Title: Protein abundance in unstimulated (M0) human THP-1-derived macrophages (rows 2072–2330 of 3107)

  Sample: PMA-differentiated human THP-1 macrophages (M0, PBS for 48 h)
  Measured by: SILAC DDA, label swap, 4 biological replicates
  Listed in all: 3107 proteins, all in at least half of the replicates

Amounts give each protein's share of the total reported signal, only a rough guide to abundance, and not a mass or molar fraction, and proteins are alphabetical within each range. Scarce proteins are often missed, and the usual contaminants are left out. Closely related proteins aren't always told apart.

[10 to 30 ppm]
symbol	name
CNOT9	CCR4-NOT transcription complex subunit 9

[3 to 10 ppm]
gene	protein name
ACAP2	Arf-GAP with coiled-coil, ANK repeat and PH domain-containing protein 2
ADA	Adenosine deaminase
AGK	Acylglycerol kinase, mitochondrial
AGL	Glycogen debranching enzyme
AGO2/AGO3/AGO4	Protein argonaute-2
AGTRAP	Type-1 angiotensin II receptor-associated protein
AK4	Adenylate kinase 4, mitochondrial
ALDH4A1	Delta-1-pyrroline-5-carboxylate dehydrogenase, mitochondrial
ALG1	Chitobiosyldiphosphodolichol beta-mannosyltransferase
AP3S1	AP-3 complex subunit sigma-1
APOE	Apolipoprotein E
APOL3	Apolipoprotein L3
ARAP1	Arf-GAP with Rho-GAP domain, ANK repeat and PH domain-containing protein 1
ARFGAP1	ADP-ribosylation factor GTPase-activating protein 1
ARFGEF2	Brefeldin A-inhibited guanine nucleotide-exchange protein 2
ARHGEF18	Rho guanine nucleotide exchange factor 18
ARMC1	Armadillo repeat-containing protein 1
ARMC8	Armadillo repeat-containing protein 8
ARRB2	Beta-arrestin-2
ASL	Argininosuccinate lyase
ATP2B4	Plasma membrane calcium-transporting ATPase 4
ATP6V1F	V-type proton ATPase subunit F
BAK1	Bcl-2 homologous antagonist/killer
BCAT1	Branched-chain-amino-acid aminotransferase, cytosolic
BCCIP	BRCA2 and CDKN1A-interacting protein
BRCC3	Lys-63-specific deubiquitinase BRCC36
CASP8	Caspase-8
CBFB	Core-binding factor subunit beta
CCR1	C-C chemokine receptor type 1
CD300A	CMRF35-like molecule 8
CD74	HLA class II histocompatibility antigen gamma chain
CDIPT	CDP-diacylglycerol--inositol 3-phosphatidyltransferase
CHKB	Choline/ethanolamine kinase
CLPP	ATP-dependent Clp protease proteolytic subunit, mitochondrial
CLTB	Clathrin light chain B
CMPK2	UMP-CMP kinase 2, mitochondrial
CNBP	CCHC-type zinc finger nucleic acid binding protein
COPS7A	COP9 signalosome complex subunit 7a
COQ9	Ubiquinone biosynthesis protein COQ9, mitochondrial
CPSF2	Cleavage and polyadenylation specificity factor subunit 2
CSF1R	Macrophage colony-stimulating factor 1 receptor
CTNNBL1	Beta-catenin-like protein 1
CYP2S1	Cytochrome P450 2S1
CZIB	CXXC motif containing zinc binding protein
DCAF8	DDB1- and CUL4-associated factor 8
DENND4B	DENN domain-containing protein 4B
DHRS7	Dehydrogenase/reductase SDR family member 7
DHX8	ATP-dependent RNA helicase DHX8
DNAJB1	DnaJ homolog subfamily B member 1
DOCK5	Dedicator of cytokinesis protein 5
DOP1B	Protein DOP1B
DUSP12	Dual specificity protein phosphatase 12
DUSP23	Dual specificity protein phosphatase 23
DYNC1LI2	Cytoplasmic dynein 1 light intermediate chain 2
EHHADH	Peroxisomal bifunctional enzyme
ERGIC1	Endoplasmic reticulum-Golgi intermediate compartment protein 1
ERGIC3	Endoplasmic reticulum-Golgi intermediate compartment protein 3
ERLIN1	Erlin-1
EXOSC4	Exosome complex component RRP41
FAM50A/FAM50B	Protein FAM50A
FCER1G	High affinity immunoglobulin epsilon receptor subunit gamma
FHL1	Four and a half LIM domains protein 1
FYB1	FYN-binding protein 1
GAPVD1	GTPase-activating protein and VPS9 domain-containing protein 1
GCLM	Glutamate--cysteine ligase regulatory subunit
GGA1	ADP-ribosylation factor-binding protein GGA1
GGACT	Gamma-glutamylaminecyclotransferase
GK/GK3	Glycerol kinase
GLG1	Golgi apparatus protein 1
GLRX3	Glutaredoxin-3
GNA13/GNAZ	Guanine nucleotide-binding protein subunit alpha-13
GNAS	Guanine nucleotide-binding protein G(s) subunit alpha isoforms short
GNB4	Guanine nucleotide-binding protein subunit beta-4
GOLGA2	Golgin subfamily A member 2
GOSR2	Golgi SNAP receptor complex member 2
GRIPAP1	GRIP1-associated protein 1
GTF2F1	General transcription factor IIF subunit 1
H3C1/H3-4/H3-5	Histone H3.1
HAGH	Hydroxyacylglutathione hydrolase, mitochondrial
HAUS6	HAUS augmin-like complex subunit 6
HGS	Hepatocyte growth factor-regulated tyrosine kinase substrate
HIGD1A/HIGD1C	HIG1 domain family member 1A, mitochondrial
HLA-DRA/HLA-DQA2	HLA class II histocompatibility antigen, DR alpha chain
HNRNPLL	Heterogeneous nuclear ribonucleoprotein L-like
HTT	Huntingtin
IFIT3	Interferon-induced protein with tetratricopeptide repeats 3
IKBKB	Inhibitor of nuclear factor kappa-B kinase subunit beta
INTS3	Integrator complex subunit 3
KIAA0930	Uncharacterized protein KIAA0930
LAMTOR4	Ragulator complex protein LAMTOR4
LCP2	Lymphocyte cytosolic protein 2
LSM1	U6 snRNA-associated Sm-like protein LSm1
LZIC	Protein LZIC
MAPKAPK2	MAP kinase-activated protein kinase 2
MDN1	Midasin
METAP2	Methionine aminopeptidase 2
MGAT1	Alpha-1,3-mannosyl-glycoprotein 2-beta-N-acetylglucosaminyltransferase
MICOS13	MICOS complex subunit MIC13
MLKL	Mixed lineage kinase domain-like protein
MMGT1	ER membrane protein complex subunit 5
MOV10	Helicase MOV-10
MPV17	Mitochondrial inner membrane protein Mpv17
MRI1	Methylthioribose-1-phosphate isomerase
MRPL1	Large ribosomal subunit protein uL1m
MRPL17	Large ribosomal subunit protein bL17m
MRPL2	Large ribosomal subunit protein uL2m
MRPL41	Large ribosomal subunit protein mL41
MRPL50	Large ribosomal subunit protein mL50
MRPL53	Large ribosomal subunit protein mL53
MRPS23	Small ribosomal subunit protein mS23
MTA2/MTA3	Metastasis-associated protein MTA2
MTFR1L	Mitochondrial fission regulator 1-like
MTOR	Serine/threonine-protein kinase mTOR
MYL9	Myosin regulatory light polypeptide 9
MYO18B	Unconventional myosin-XVIIIb
NADK2	NAD kinase 2, mitochondrial
NAPG	Gamma-soluble NSF attachment protein
NAT1	Arylamine N-acetyltransferase 1
NDUFA10	NADH dehydrogenase [ubiquinone] 1 alpha subcomplex subunit 10, mitochondrial
NDUFA13	NADH dehydrogenase [ubiquinone] 1 alpha subcomplex subunit 13
NDUFAF4	NADH dehydrogenase [ubiquinone] 1 alpha subcomplex assembly factor 4
NDUFB6	NADH dehydrogenase [ubiquinone] 1 beta subcomplex subunit 6
NELFB	Negative elongation factor B
NFKB2	Nuclear factor NF-kappa-B p100 subunit
NPL	N-acetylneuraminate lyase
NRP1	Neuropilin-1
NTPCR	Cancer-related nucleoside-triphosphatase
NUB1	NEDD8 ultimate buster 1
NUDT14	Uridine diphosphate glucose pyrophosphatase NUDT14
NUP214	Nuclear pore complex protein Nup214
NUP88	Nuclear pore complex protein Nup88
OSBPL1A	Oxysterol-binding protein-related protein 1
OTUD6B	Deubiquitinase OTUD6B
PCCB	Propionyl-CoA carboxylase beta chain, mitochondrial
PDCD11	Protein RRP5 homolog
PDE12	2',5'-phosphodiesterase 12
PDHX	Pyruvate dehydrogenase protein X component, mitochondrial
PDIA5	Protein disulfide-isomerase A5
PDP1	[Pyruvate dehydrogenase [acetyl-transferring]]-phosphatase 1, mitochondrial
PDS5A	Sister chromatid cohesion protein PDS5 homolog A
PDXDC1/PDXDC2P	Pyridoxal-dependent decarboxylase domain-containing protein 1
PFAS	Phosphoribosylformylglycinamidine synthase
PGM3	Phosphoacetylglucosamine mutase
PHF5A	PHD finger-like domain-containing protein 5A
PIGK	GPI-anchor transamidase
PIR	Pirin
PITRM1	Presequence protease, mitochondrial
PLA2G4A	Cytosolic phospholipase A2
PLCB3	1-phosphatidylinositol 4,5-bisphosphate phosphodiesterase beta-3
PLRG1	Pleiotropic regulator 1
PLSCR1	Phospholipid scramblase 1
POLDIP2	Polymerase delta-interacting protein 2
POLDIP3	Polymerase delta-interacting protein 3
POLR1C	DNA-directed RNA polymerases I and III subunit RPAC1
POLR2A	DNA-directed RNA polymerase II subunit RPB1
POLR2C	DNA-directed RNA polymerase II subunit RPB3
PPIL3	Peptidyl-prolyl cis-trans isomerase-like 3
PPIL4	Peptidyl-prolyl cis-trans isomerase-like 4
PPL	Periplakin
PPM1B	Protein phosphatase 1B
PPP1R12A	Protein phosphatase 1 regulatory subunit 12A
PPP1R8	Nuclear inhibitor of protein phosphatase 1
PPP2R5C	Serine/threonine-protein phosphatase 2A 56 kDa regulatory subunit gamma isoform
PRKACG	cAMP-dependent protein kinase catalytic subunit gamma
PRKCB	Protein kinase C beta type
PRKRA	Interferon-inducible double-stranded RNA-dependent protein kinase activator A
PRPF6	Pre-mRNA-processing factor 6
PRPSAP1	Phosphoribosyl pyrophosphate synthase-associated protein 1
PSAP	Prosaposin
PSMB7	Proteasome subunit beta type-7
PSMD10	26S proteasome non-ATPase regulatory subunit 10
PTCD3	Small ribosomal subunit protein mS39
PTK2B	Protein-tyrosine kinase 2-beta
PTPN23	Tyrosine-protein phosphatase non-receptor type 23
PYM1	Partner of Y14 and mago
RAB11FIP1	Rab11 family-interacting protein 1
RAB8B/RAB15/RAB3B/…	Ras-related protein Rab-8B
RABL3	Rab-like protein 3
RBM22	Pre-mRNA-splicing factor RBM22
REEP5	Receptor expression-enhancing protein 5
RIC8A/RIC8B	Chaperone Ric-8A
RIGI	Antiviral innate immune response receptor RIG-I
RPA2	Replication protein A 32 kDa subunit
RPL7L1	Ribosomal protein uL30-like
RRP12	RRP12-like protein
SBDS	Ribosome maturation protein SBDS
SCRIB/LRRC1	Protein scribble homolog
SDF4	45 kDa calcium-binding protein
SDHB	Succinate dehydrogenase [ubiquinone] iron-sulfur subunit, mitochondrial
SEC23A	Protein transport protein Sec23A
SELENOH	Selenoprotein H
SEPHS1	Selenide, water dikinase 1
SGK3	Serine/threonine-protein kinase Sgk3
SGTB	Small glutamine-rich tetratricopeptide repeat-containing protein beta
SH3GL1/SH3GL2	Endophilin-A2
SIPA1	Signal-induced proliferation-associated protein 1
SKIC2	Superkiller complex protein 2
SLC16A1	Monocarboxylate transporter 1
SLC17A5	Sialin
SLC25A13	Electrogenic aspartate/glutamate antiporter SLC25A13, mitochondrial
SLC25A19	Mitochondrial thiamine pyrophosphate carrier
SLC27A3	Long-chain fatty acid transport protein 3
SLC2A5	Solute carrier family 2, facilitated glucose transporter member 5
SLC37A2	Glucose-6-phosphate exchanger SLC37A2
SLTM	SAFB-like transcription modulator
SMARCD2	SWI/SNF-related matrix-associated actin-dependent regulator of chromatin subfamily D member 2
SMC3	Structural maintenance of chromosomes protein 3
SNF8	Vacuolar-sorting protein SNF8
SNX12	Sorting nexin-12
SNX4	Sorting nexin-4
SPG21	Maspardin
SPTLC1	Serine palmitoyltransferase 1
SRSF4	Serine/arginine-rich splicing factor 4
SYNE1	Nesprin-1
SYNJ2BP	Synaptojanin-2-binding protein
SYVN1	E3 ubiquitin-protein ligase synoviolin
TACO1	Translational activator of cytochrome c oxidase 1
TBC1D23	TBC1 domain family member 23
TBC1D5	TBC1 domain family member 5
TBK1	Serine/threonine-protein kinase TBK1
TBL1XR1	F-box-like/WD repeat-containing protein TBL1XR1
TBL3	Transducin beta-like protein 3
TBRG4	FAST kinase domain-containing protein 4
TEX264	Testis-expressed protein 264
TFAM	Transcription factor A, mitochondrial
THOC2	THO complex subunit 2
THOC5	THO complex subunit 5
THOC6	THO complex subunit 6
THYN1	Thymocyte nuclear protein 1
TMEM167A	Protein kish-A
TMEM214	Transmembrane protein 214
TOMM34	Mitochondrial import receptor subunit TOM34
TPK1	Thiamine pyrophosphokinase 1
TRAF3IP3	TRAF3-interacting JNK-activating modulator
TRAM1	Translocating chain-associated membrane protein 1
TRAPPC11	Trafficking protein particle complex subunit 11
TRAPPC8	Trafficking protein particle complex subunit 8
TRIP12	E3 ubiquitin-protein ligase TRIP12
TRMT1L	tRNA (guanine(27)-N(2))-dimethyltransferase
TSG101	Tumor susceptibility gene 101 protein
U2SURP	U2 snRNP-associated SURP motif-containing protein
UBE2J1	Ubiquitin-conjugating enzyme E2 J1
USP9X	Ubiquitin carboxyl-terminal hydrolase 9X
UXS1	UDP-glucuronic acid decarboxylase 1
VPS16	Vacuolar protein sorting-associated protein 16 homolog
VPS18	Vacuolar protein sorting-associated protein 18 homolog
VPS28	Vacuolar protein sorting-associated protein 28 homolog
VPS33A	Vacuolar protein sorting-associated protein 33A
VPS33B	Vacuolar protein sorting-associated protein 33B
VPS45	Vacuolar protein sorting-associated protein 45
VWA5A	von Willebrand factor A domain-containing protein 5A
WASHC2C/WASHC2A	WASH complex subunit 2C
WASHC5	WASH complex subunit 5
WDR43	WD repeat-containing protein 43
YTHDF2	YTH domain-containing family protein 2
YTHDF3/YTHDF1	YTH domain-containing family protein 3
ZC3H15	Zinc finger CCCH domain-containing protein 15
ZPR1	Zinc finger protein ZPR1